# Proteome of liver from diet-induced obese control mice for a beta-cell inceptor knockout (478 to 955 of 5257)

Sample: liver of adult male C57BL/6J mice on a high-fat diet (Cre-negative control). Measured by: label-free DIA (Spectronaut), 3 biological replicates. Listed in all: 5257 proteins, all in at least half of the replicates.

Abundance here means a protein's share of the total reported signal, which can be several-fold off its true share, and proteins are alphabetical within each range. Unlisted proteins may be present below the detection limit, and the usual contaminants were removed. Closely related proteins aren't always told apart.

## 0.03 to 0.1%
* Abat 4-aminobutyrate aminotransferase, mitochondrial
* Actr2 Actin-related protein 2
* Aimp2 Aminoacyl tRNA synthase complex-interacting multifunctional protein 2
* Ak3 GTP:AMP phosphotransferase AK3, mitochondrial
* Ap2m1 AP-2 complex subunit mu
* Arsa Arylsulfatase A
* Asgr2 Asialoglycoprotein receptor 2
* Cmpk1 UMP-CMP kinase
* Ctsb Cathepsin B
* Cyp2d26 Cytochrome P450 2D26
* Dhfr Dihydrofolate reductase
* Dhrs1 Dehydrogenase/reductase SDR family member 1
* Dnajc11 DnaJ homolog subfamily C member 11
* Dnm3 Dynamin-3
* Eno2 Gamma-enolase
* Esd S-formylglutathione hydrolase
* Ethe1 Persulfide dioxygenase ETHE1, mitochondrial
* Farsa Phenylalanine--tRNA ligase alpha subunit
* Fgg Fibrinogen gamma chain
* Fmo1 Flavin-containing monooxygenase 1
* Fth1 Ferritin heavy chain
* Gcat 2-amino-3-ketobutyrate coenzyme A ligase, mitochondrial
* Ggact Gamma-glutamylaminecyclotransferase
* Gm4756 Predicted gene 4756
* Gspt1 Eukaryotic peptide chain release factor GTP-binding subunit ERF3A
* H1-4 Histone H1.4
* Hdhd3 Haloacid dehalogenase-like hydrolase domain-containing protein 3
* Hgd Homogentisate 1,2-dioxygenase
* Hyal2 Hyaluronidase-2
* Igkv19-93 Ig-like domain-containing protein
* Kmo Kynurenine 3-monooxygenase
* Mmut Methylmalonyl-CoA mutase, mitochondrial
* Nat8f1 Isoform of Q9JIZ0, N-acetyltransferase 8 (GCN5-related) family member 1
* Ndufa8 NADH dehydrogenase [ubiquinone] 1 alpha subcomplex subunit 8
* Pa2g4 Proliferation-associated protein 2G4
* Pafah1b2 Platelet-activating factor acetylhydrolase IB subunit alpha2
* Pcbp1 Poly(rC)-binding protein 1
* Pcbp2 Poly(rC)-binding protein 2
* Phf5a PHD finger-like domain-containing protein 5A
* Pnp Purine nucleoside phosphorylase
* Pnpo Pyridoxine-5'-phosphate oxidase
* Pon1 Serum paraoxonase/arylesterase 1
* Reep6 Receptor expression-enhancing protein 6
* Rpl10 Large ribosomal subunit protein uL16
* Rpl14 Large ribosomal subunit protein eL14
* Rpl23 Large ribosomal subunit protein uL14
* Rpl36 Large ribosomal subunit protein eL36
* Rps12 Small ribosomal subunit protein eS12
* Rps13 Small ribosomal subunit protein uS15
* Rps8 Small ribosomal subunit protein eS8
* Sdhc Succinate dehydrogenase cytochrome b560 subunit, mitochondrial
* Sec23b Protein transport protein Sec23B
* Surf4 Surfeit locus protein 4
* Tmem256 Transmembrane protein 256
* Tmx4 Thioredoxin-related transmembrane protein 4
* Tstd3 Thiosulfate sulfurtransferase/rhodanese-like domain-containing protein 3
* Ttpa Alpha-tocopherol transfer protein
* Ttr Transthyretin
* Ugt2a3 UDP-glucuronosyltransferase 2A3
* Ugt2b34 UDP-glucuronosyltransferase
* Uqcrq Cytochrome b-c1 complex subunit 8
* Urah 5-hydroxyisourate hydrolase
* Vps29 Vacuolar protein sorting-associated protein 29

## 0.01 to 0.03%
* Aadat Kynurenine/alpha-aminoadipate aminotransferase, mitochondrial
* Aars1 Alanine--tRNA ligase, cytoplasmic
* Abca6 ATP-binding cassette sub-family A member 6
* Abcc6 ATP-binding cassette sub-family C member 6
* Acad8 Isoform of Q9D7B6, Isobutyryl-CoA dehydrogenase, mitochondrial
* Acbd5 Isoform of Q5XG73, Acyl-CoA-binding domain-containing protein 5
* Acnat1 Acyl-coenzyme A amino acid N-acyltransferase 1
* Acot13 Acyl-coenzyme A thioesterase 13
* Acot4 Peroxisomal succinyl-coenzyme A thioesterase
* Acsm1 Acyl-coenzyme A synthetase ACSM1, mitochondrial
* Acss3 Acyl-CoA synthetase short-chain family member 3, mitochondrial
* Actr3 Actin-related protein 3
* Acy1 Isoform of Q99JW2, N-acyl-L-amino-acid amidohydrolase
* Acy3 N-acyl-aromatic-L-amino acid amidohydrolase (carboxylate-forming)
* Adtrp Androgen-dependent TFPI-regulating protein
* Afmid Kynurenine formamidase
* Agl 4-alpha-glucanotransferase
* Agxt Alanine--glyoxylate aminotransferase
* Aldh1a7 Aldehyde dehydrogenase, cytosolic 1
* Aldh1b1 Aldehyde dehydrogenase X, mitochondrial
* Aldh5a1 Succinate-semialdehyde dehydrogenase, mitochondrial
* Aldh6a1 Methylmalonate-semialdehyde/malonate-semialdehyde dehydrogenase [acylating], mitochondrial
* Amacr Alpha-methylacyl-CoA racemase
* Anks1b Ankyrin repeat and sterile alpha motif domain-containing protein 1B
* Anxa4 Annexin A4
* Aox1 Isoform of O54754, Aldehyde oxidase 1
* Ap2a2 AP-2 complex subunit alpha-2
* Apoa2 Apolipoprotein A-II
* Apoc1 Apolipoprotein C-I
* Apoc2 Apolipoprotein C-II
* Arhgdib Rho GDP-dissociation inhibitor 2
* Arl1 ADP-ribosylation factor-like protein 1
* Arpc1b Actin-related protein 2/3 complex subunit 1B
* Arpc2 Actin-related protein 2/3 complex subunit 2
* Arpc3 Actin-related protein 2/3 complex subunit 3
* Arpc5 Actin-related protein 2/3 complex subunit 5
* Asah1 Acid ceramidase
* Atox1 Copper transport protein ATOX1
* Atp11c Phospholipid-transporting ATPase 11C
* Atp1a1 Sodium/potassium-transporting ATPase subunit alpha-1
* Atp1a2 Sodium/potassium-transporting ATPase subunit alpha-2
* Atp5pb ATP synthase peripheral stalk subunit b, mitochondrial
* Bckdha Isoform of P50136, 2-oxoisovalerate dehydrogenase subunit alpha
* Bckdhb 2-oxoisovalerate dehydrogenase subunit beta, mitochondrial
* Bdh1 D-beta-hydroxybutyrate dehydrogenase, mitochondrial
* Bpnt1 Isoform of Q9Z0S1, 3'(2'),5'-bisphosphate nucleotidase 1
* Btd Biotinidase
* C3 Complement C3
* Canx Calnexin
* Capza2 F-actin-capping protein subunit alpha-2
* Ccdc180 Isoform of J3QNE4, Coiled-coil domain-containing 180
* Ccdc25 Coiled-coil domain-containing protein 25
* Ccs Copper chaperone for superoxide dismutase
* Cct6a T-complex protein 1 subunit zeta
* Cdc42 Cell division control protein 42 homolog
* Ces1 Liver carboxylesterase 1
* Ces1f Carboxylesterase 1F
* Cfd Complement factor D
* Cfl2 Cofilin-2
* Chdh Choline dehydrogenase, mitochondrial
* Cisd1 CDGSH iron-sulfur domain-containing protein 1
* Clpx ATP-dependent clpX-like chaperone, mitochondrial
* Cluh Isoform of Q5SW19, Clustered mitochondria protein homolog
* Cmas Isoform of Q99KK2, CMP-N-acetylneuraminic acid synthase
* Cndp2 Cytosolic non-specific dipeptidase
* Col1a2 Collagen alpha-2(I) chain
* Col6a1 Collagen alpha-1(VI) chain
* Comt Catechol O-methyltransferase
* Copa Coatomer subunit alpha
* Copb2 Coatomer subunit beta'
* Coq9 Ubiquinone biosynthesis protein COQ9, mitochondrial
* Cox4i1 Cytochrome c oxidase subunit 4 isoform 1, mitochondrial
* Cpq Carboxypeptidase Q
* Cpt1a Carnitine O-palmitoyltransferase 1, liver isoform
* Cpt2 Carnitine O-palmitoyltransferase 2, mitochondrial
* Cryab Alpha-crystallin B chain
* Cse1l Exportin-2
* Cstf1 Cleavage stimulation factor subunit 1
* Ctnnd1 Catenin delta-1
* Cyb5b Cytochrome b5 type B
* Cybc1 Cytochrome b-245 chaperone 1
* Cyp27a1 Sterol 26-hydroxylase, mitochondrial
* Cyp2c23 Cytochrome P450 2C44
* Cyp2c40 Cytochrome P450 2C40
* Cyp2c50 Cytochrome P450 2C50
* Cyp2c54 Cytochrome P450 2C54
* Cyp2c67 Cytochrome P450, family 2, subfamily c, polypeptide 67
* Cyp4a10 Cytochrome P450 4A10
* Cyp4f14 Leukotriene-B4 omega-hydroxylase 3
* Cyp4f15 Isoform of Q99N18, Cyp4f15 protein
* Dbt Lipoamide acyltransferase component of branched-chain alpha-keto acid dehydrogenase complex, mitochondrial
* Dcakd Dephospho-CoA kinase domain-containing protein
* Ddost Dolichyl-diphosphooligosaccharide--protein glycosyltransferase 48 kDa subunit
* Ddx1 ATP-dependent RNA helicase DDX1
* Ddx39b Spliceosome RNA helicase Ddx39b
* Dera Deoxyribose-phosphate aldolase
* Dhcr7 7-dehydrocholesterol reductase
* Dhrs7 Dehydrogenase/reductase SDR family member 7
* Dhx9 ATP-dependent RNA helicase A
* Dnpep Aspartyl aminopeptidase
* Dpm1 Dolichol-phosphate mannosyltransferase subunit 1
* Dpyd Dihydropyrimidine dehydrogenase [NADP(+)]
* Dusp3 Dual specificity protein phosphatase 3
* Ech1 Delta(3,5)-Delta(2,4)-dienoyl-CoA isomerase, mitochondrial
* Echdc2 Enoyl-CoA hydratase domain-containing protein 2, mitochondrial
* Echs1 Enoyl-CoA hydratase, mitochondrial
* Eci2 Enoyl-CoA delta isomerase 2
* Eef1a2 Elongation factor 1-alpha 2
* Eef1b Elongation factor 1-beta
* Eef1e1 Eukaryotic translation elongation factor 1 epsilon-1
* Eef2 Elongation factor 2
* Efhd2 Isoform of Q9D8Y0, EF-hand domain-containing protein D2
* Ehd1 EH domain-containing protein 1
* Eif2b5 Translation initiation factor eIF2B subunit epsilon
* Eif2s3x Eukaryotic translation initiation factor 2 subunit 3, X-linked
* Eif3a Eukaryotic translation initiation factor 3 subunit A
* Eif3b Eukaryotic translation initiation factor 3 subunit B
* Eif3f Eukaryotic translation initiation factor 3 subunit F
* Eif3h Eukaryotic translation initiation factor 3 subunit H
* Eif3l Eukaryotic translation initiation factor 3 subunit L
* Eif4a2 Eukaryotic initiation factor 4A-II
* Eif4e Eukaryotic translation initiation factor 4E
* Emc3 ER membrane protein complex subunit 3
* Endog Endonuclease G, mitochondrial
* Eno1 Alpha-enolase
* Ensa Alpha-endosulfine
* Eppk1 Epiplakin
* Erap1 Endoplasmic reticulum aminopeptidase 1
* Ergic1 Endoplasmic reticulum-Golgi intermediate compartment protein 1
* Etf1 Eukaryotic peptide chain release factor subunit 1
* Etfdh Electron transfer flavoprotein-ubiquinone oxidoreductase, mitochondrial
* Fabp2 Fatty acid-binding protein, intestinal
* Fabp5 Fatty acid-binding protein 5
* FAM120A Constitutive coactivator of PPAR-gamma-like protein 1
* Fam50a Protein FAM50A
* Farsb Phenylalanine--tRNA ligase beta subunit
* Fbl rRNA 2'-O-methyltransferase fibrillarin
* Fbp1 Fructose-1,6-bisphosphatase 1
* Fcgr2 Low affinity immunoglobulin gamma Fc region receptor II
* Fcgrt IgG receptor FcRn large subunit p51
* Fermt2 Fermitin family homolog 2
* Fn1 Fibronectin
* Ftcd Formimidoyltransferase-cyclodeaminase
* G3bp1 Ras GTPase-activating protein-binding protein 1
* Gale UDP-glucose 4-epimerase
* Gamt Guanidinoacetate N-methyltransferase
* Gatd3 Glutamine amidotransferase-like class 1 domain-containing protein 3, mitochondrial
* Gba1 Lysosomal acid glucosylceramidase
* Gck Hexokinase-4
* Gckr Glucokinase regulatory protein
* Gfer FAD-linked sulfhydryl oxidase ALR
* Gfus GDP-L-fucose synthase
* Gga1 Isoform of Q8R0H9, ADP-ribosylation factor-binding protein GGA1
* Gk Glycerol kinase
* Glrx3 Glutaredoxin-3
* Gls2 Glutaminase liver isoform, mitochondrial
* Gnb1 Guanine nucleotide-binding protein G(I)/G(S)/G(T) subunit beta-1
* Gne Bifunctional UDP-N-acetylglucosamine 2-epimerase/N-acetylmannosamine kinase
* Gpd2 Glycerol-3-phosphate dehydrogenase, mitochondrial
* Gpt Alanine aminotransferase 1
* Grn Progranulin
* Guk1 Guanylate kinase
* Gulo L-gulonolactone oxidase
* H1-3 Histone H1.3
* H2-Q10 H-2 class I histocompatibility antigen, Q10 alpha chain
* Hadh Hydroxyacyl-coenzyme A dehydrogenase, mitochondrial
* Hadhb Trifunctional enzyme subunit beta, mitochondrial
* Hmgb1 High mobility group protein B1
* Hmgb2 High mobility group protein B2
* Hmgcl Hydroxymethylglutaryl-CoA lyase, mitochondrial
* Hmox2 Heme oxygenase 2
* Hnrnpa1 Heterogeneous nuclear ribonucleoprotein A1
* Hnrnph1 Heterogeneous nuclear ribonucleoprotein H
* Hnrnpu Heterogeneous nuclear ribonucleoprotein U
* Hnrnpul2 Heterogeneous nuclear ribonucleoprotein U-like protein 2
* Hpd 4-hydroxyphenylpyruvate dioxygenase
* Hpx Hemopexin
* Hrg Histidine-rich glycoprotein
* Hsd11b1 11-beta-hydroxysteroid dehydrogenase 1
* Hsd17b11 Estradiol 17-beta-dehydrogenase 11
* Hsd17b7 3-keto-steroid reductase/17-beta-hydroxysteroid dehydrogenase 7
* Hsd17b8 (3R)-3-hydroxyacyl-CoA dehydrogenase
* Hsdl2 Hydroxysteroid dehydrogenase-like protein 2
* Hspa9 Stress-70 protein, mitochondrial
* Hyou1 Hypoxia up-regulated protein 1
* Iah1 Isoamyl acetate-hydrolyzing esterase 1 homolog
* Iars1 Isoleucine--tRNA ligase, cytoplasmic
* Iba57 Iron-sulfur cluster assembly factor IBA57, mitochondrial
* Ide Isoform of Q9JHR7, Insulin-degrading enzyme
* Idh2 Isocitrate dehydrogenase [NADP], mitochondrial
* Idi1 Isopentenyl-diphosphate Delta-isomerase 1
* Idnk Probable gluconokinase
* Ighg2c Isoform of F6TQW2, Immunoglobulin heavy constant gamma 2C
* Irak1 Interleukin-1 receptor-associated kinase 1
* Itpa Inosine triphosphate pyrophosphatase
* Kcnj16 Inward rectifier potassium channel 16
* Keg1 Glycine N-acyltransferase-like protein Keg1
* Kras GTPase KRas
* Krt18 Keratin, type I cytoskeletal 18
* L2hgdh L-2-hydroxyglutarate dehydrogenase, mitochondrial
* Lancl1 Glutathione S-transferase LANCL1
* Letm1 Mitochondrial proton/calcium exchanger protein
* Lgals9 Galectin-9
* Lgmn Legumain
* Lin7a Protein lin-7 homolog A
* Lman2 Vesicular integral-membrane protein VIP36
* Lonp1 Lon protease homolog, mitochondrial
* Lrrc59 Leucine-rich repeat-containing protein 59
* Lss Lanosterol synthase
* Lta4h Leukotriene A-4 hydrolase
* Luc7l2 Putative RNA-binding protein Luc7-like 2
* Lyplal1 Lysophospholipase-like protein 1
* Map2k2 Dual specificity mitogen-activated protein kinase kinase 2
* Marchf5 E3 ubiquitin-protein ligase MARCHF5
* Mat2a S-adenosylmethionine synthase isoform type-2
* Mccc1 Methylcrotonoyl-CoA carboxylase subunit alpha, mitochondrial
* Metap1 Methionine aminopeptidase 1
* Mlycd Malonyl-CoA decarboxylase, mitochondrial
* Mmgt1 ER membrane protein complex subunit 5
* Mpc2 Mitochondrial pyruvate carrier 2
* Mpst 3-mercaptopyruvate sulfurtransferase
* Mrpl28 Large ribosomal subunit protein bL28m
* Mrpl37 Large ribosomal subunit protein mL37
* Mrpl45 Large ribosomal subunit protein mL45
* Mrpl47 Large ribosomal subunit protein uL29m
* Mrps35 Isoform of Q8BJZ4, MRP-S28 domain-containing protein
* Mtarc2 Mitochondrial amidoxime reducing component 2
* Mtatp8 ATP synthase F(0) complex subunit 8
* Mtm1 Myotubularin
* Mtnd1 NADH-ubiquinone oxidoreductase chain 1
* Mtnd5 NADH-ubiquinone oxidoreductase chain 5
* Mtpn Myotrophin
* Mttp Microsomal triglyceride transfer protein large subunit
* Mug1 Murinoglobulin-1
* Mug2 Murinoglobulin-2
* Mup20 Major urinary protein 20
* Mvk Mevalonate kinase
* Mvp Major vault protein
* Myg1 MYG1 exonuclease
* Myl12b Myosin regulatory light chain 12B
* Myo6 Isoform of Q64331, Unconventional myosin-6
* Nars1 Asparagine--tRNA ligase, cytoplasmic
* Naxe NAD(P)H-hydrate epimerase
* Ncl Nucleolin
* Ndufa10 NADH dehydrogenase [ubiquinone] 1 alpha subcomplex subunit 10, mitochondrial
* Ndufab1 Acyl carrier protein, mitochondrial
* Ndufb6 NADH dehydrogenase [ubiquinone] 1 beta subcomplex subunit 6
* Ndufs8 NADH dehydrogenase [ubiquinone] iron-sulfur protein 8, mitochondrial
* Ndufv3 Isoform of Q8BK30, Complex I-9kD
* Nipsnap1 Protein NipSnap homolog 1
* Npepl1 Probable aminopeptidase NPEPL1
* Nqo2 Ribosyldihydronicotinamide dehydrogenase [quinone]
* Oplah 5-oxoprolinase
* Ostf1 Osteoclast-stimulating factor 1
* Otc Ornithine transcarbamylase, mitochondrial
* Oxa1l Mitochondrial inner membrane protein OXA1L
* Pacsin3 Protein kinase C and casein kinase II substrate protein 3
* Pafah2 Platelet-activating factor acetylhydrolase 2, cytoplasmic
* Pck2 Phosphoenolpyruvate carboxykinase [GTP], mitochondrial
* Pcyox1 Prenylcysteine oxidase 1
* Pcyt2 Ethanolamine-phosphate cytidylyltransferase
* Pdha1 Pyruvate dehydrogenase E1 component subunit alpha, somatic form, mitochondrial
* Pdlim5 PDZ and LIM domain protein 5
* Pex11a Peroxisomal membrane protein 11A
* Pex16 Peroxisomal membrane protein PEX16
* Pex2 Peroxisome biogenesis factor 2
* Pfn1 Profilin-1
* Pgd 6-phosphogluconate dehydrogenase, decarboxylating
* Phb1 Prohibitin 1
* Phkg2 Phosphorylase b kinase gamma catalytic chain, liver/testis isoform
* Phyh Phytanoyl-CoA dioxygenase, peroxisomal
* Pipox Peroxisomal sarcosine oxidase
* Plin2 Perilipin-2
* Pls1 Plastin-1
* Pmvk Phosphomevalonate kinase
* Pon3 Serum paraoxonase/lactonase 3
* Ppcs Phosphopantothenate--cysteine ligase
* Ppif Peptidyl-prolyl cis-trans isomerase F, mitochondrial
* Ppp2r1a Serine/threonine-protein phosphatase 2A 65 kDa regulatory subunit A alpha isoform
* Prdx3 Thioredoxin-dependent peroxide reductase, mitochondrial
* Prep Prolyl endopeptidase
* Prkcsh Glucosidase 2 subunit beta
* Prodh Proline dehydrogenase 1, mitochondrial
* Psma3 Proteasome subunit alpha type-3
* Psma5 Proteasome subunit alpha type-5
* Psma6 Proteasome subunit alpha type-6
* Psmb4 Proteasome subunit beta type-4
* Psmb5 Proteasome subunit beta type-5
* Psmb8 Proteasome subunit beta type-8
* Psmc4 26S proteasome regulatory subunit 6B
* Psmd11 26S proteasome non-ATPase regulatory subunit 11
* Psmd2 26S proteasome non-ATPase regulatory subunit 2
* Psmd9 26S proteasome non-ATPase regulatory subunit 9
* Psme1 Proteasome activator complex subunit 1
* Ptbp1 Polypyrimidine tract-binding protein 1
* Pter N-acetyltaurine hydrolase
* Ptges3 Prostaglandin E synthase 3
* Ptgr3 Prostaglandin reductase-3
* Pura Transcriptional activator protein Pur-alpha
* Pxmp2 Peroxisomal membrane protein 2
* Pzp Pregnancy zone protein
* Rab11b Ras-related protein Rab-11B
* Rab14 Ras-related protein Rab-14
* Ran GTP-binding nuclear protein Ran
* Rap1a Ras-related protein Rap-1A
* Rars1 Arginine--tRNA ligase, cytoplasmic
* Rbks Ribokinase
* Rbpms2 RNA-binding protein with multiple splicing 2
* Rer1 Protein RER1
* Retreg2 Reticulophagy regulator 2
* Rmdn3 Regulator of microtubule dynamics protein 3
* Rpl13 Large ribosomal subunit protein eL13
* Rpl23a Large ribosomal subunit protein uL23
* Rpl24 Large ribosomal subunit protein eL24
* Rpl29 Large ribosomal subunit protein eL29
* Rpl3 Large ribosomal subunit protein uL3
* Rpl30 Large ribosomal subunit protein eL30
* Rpl34 Large ribosomal subunit protein eL34
* Rpl35a Large ribosomal subunit protein eL33
* Rpl38 Large ribosomal subunit protein eL38
* Rpl4 Large ribosomal subunit protein uL4
* Rpl5 Large ribosomal subunit protein uL18
* Rprd1b Regulation of nuclear pre-mRNA domain-containing protein 1B
* Rps17 Small ribosomal subunit protein eS17
* Rps2 Small ribosomal subunit protein uS5
* Rps23 Small ribosomal subunit protein uS12
* Rps27 Small ribosomal subunit protein eS27
* Rps27a Ubiquitin-ribosomal protein eS31 fusion protein
* Rps3a Small ribosomal subunit protein eS1
* Rps5 Small ribosomal subunit protein uS7
* Rps7 Small ribosomal subunit protein eS7
* Rrbp1 Isoform of Q99PL5, Rib_recp_KP_reg domain-containing protein
* S100a9 Protein S100-A9
* Safb Scaffold attachment factor B1
* Samhd1 Deoxynucleoside triphosphate triphosphohydrolase SAMHD1
* Sar1b Small COPII coat GTPase SAR1B
* Scarb2 Lysosome membrane protein 2
* Scd1 Acyl-CoA desaturase 1
* Sdha Succinate dehydrogenase [ubiquinone] flavoprotein subunit, mitochondrial
* Sec14l3 SEC14-like 3 (S. cerevisiae)
* Sec61a1 Protein transport protein Sec61 subunit alpha isoform 1
* Sec61b Protein transport protein Sec61 subunit beta
* Selenoo Protein adenylyltransferase SelO, mitochondrial
* Sema6d Semaphorin-6D
* Sephs1 Selenide, water dikinase 1
* Sephs2 Selenide, water dikinase 2
* Serpinh1 Serpin H1
* Sfxn3 Sideroflexin-3
* Shmt1 Serine hydroxymethyltransferase, cytosolic
* Shpk Sedoheptulokinase
* Slc25a13 Electrogenic aspartate/glutamate antiporter SLC25A13, mitochondrial
* Slc25a45 Solute carrier family 25 member 45
* Slc29a1 Equilibrative nucleoside transporter 1
* Slc37a4 MFS domain-containing protein
* Slc4a1 Band 3 anion transport protein
* Slc7a2 Cationic amino acid transporter 2
* Slco1a1 Solute carrier organic anion transporter family member 1A1
* Smu1 WD40 repeat-containing protein SMU1
* Snrpa1 U2 small nuclear ribonucleoprotein A'
* Snrpb Small nuclear ribonucleoprotein-associated protein B
* Snu13 NHP2-like protein 1
* Snx12 Isoform of O70493, PX domain-containing protein
* Snx3 Sorting nexin-3
* Snx5 Sorting nexin-5
* Spcs2 Signal peptidase complex subunit 2
* Spryd4 SPRY domain-containing protein 4
* Srsf3 Serine/arginine-rich splicing factor 3
* Srsf7 Serine/arginine-rich splicing factor 7
* Ssr4 Translocon-associated protein subunit delta
* Stard10 START domain-containing protein 10
* Stbd1 Starch-binding domain-containing protein 1
* Stk38l Serine/threonine-protein kinase 38-like
* Syap1 Synapse-associated protein 1
* Taco1 Translational activator of cytochrome c oxidase 1
* Tapbp Tapasin
* Tars1 Threonine--tRNA ligase 1, cytoplasmic
* Tat Tyrosine aminotransferase
* Tf Serotransferrin
* Thsd7b Thrombospondin type-1 domain-containing protein 7B
* Tlcd1 TLC domain-containing protein 1
* Tma16 Translation machinery-associated protein 16
* Tma7 Translation machinery-associated protein 7
* Tmbim6 Bax inhibitor 1
* Tmem11 Transmembrane protein 11, mitochondrial
* Tmem33 Transmembrane protein 33
* Tmem53 Transmembrane protein 53
* Tmod3 Tropomodulin-3
* Tollip Toll-interacting protein
* Tomm70 Mitochondrial import receptor subunit TOM70
* Tpp1 Tripeptidyl-peptidase 1
* Trim9 E3 ubiquitin-protein ligase TRIM9
* Trmt112 Multifunctional methyltransferase subunit TRM112-like protein
* Tspo Translocator protein
* Ttc39c Tetratricopeptide repeat protein 39C
* Tuba1c Tubulin alpha-1C chain
* Tuba3a Tubulin alpha-3 chain
* Txndc5 Thioredoxin domain-containing protein 5
* Ube2g1 Ubiquitin-conjugating enzyme E2 G1
* Ube2l3 Ubiquitin-conjugating enzyme E2 L3
* Ube2n Ubiquitin-conjugating enzyme E2 N
* Uck1 Uridine-cytidine kinase 1
* Ugt1a6b UDP-glucuronosyltransferase
* Ugt1a9 UDP-glucuronosyltransferase 1A9
* Ugt2b1 UDP-glucuronosyltransferase
* Ugt2b5 Isoform of P17717, UDP-glucuronosyltransferase
* Urad 2-oxo-4-hydroxy-4-carboxy-5-ureidoimidazoline decarboxylase
* Usp5 Ubiquitin carboxyl-terminal hydrolase 5
* Vdac3 Non-selective voltage-gated ion channel VDAC3
* Vps25 Vacuolar protein-sorting-associated protein 25
* Wars1 Tryptophan--tRNA ligase, cytoplasmic
* Wdr1 WD repeat-containing protein 1
* Wdr11 WD repeat-containing protein 11
* Xdh Xanthine dehydrogenase/oxidase
* Yeats4 YEATS domain-containing protein 4
* Zbtb20 Zinc finger and BTB domain-containing protein 20